**Bacillus subtilis ureB (Urease subunit beta)**

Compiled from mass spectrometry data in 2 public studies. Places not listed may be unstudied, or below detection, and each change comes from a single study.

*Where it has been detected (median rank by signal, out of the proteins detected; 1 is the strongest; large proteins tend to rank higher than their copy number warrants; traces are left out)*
pellicle biofilm; no. 1100 of 2500 (1 study)
cultured cells; no. 1200 of 1700 (1 study)

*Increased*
pellicle biofilm of Bacillus subtilis NCIB 3610; 20 h vs 8 h of biofilm growth: 6.9-fold (n=3)
pellicle biofilm of Bacillus subtilis NCIB 3610; 32 h vs 8 h of biofilm growth: 5.6-fold (n=3)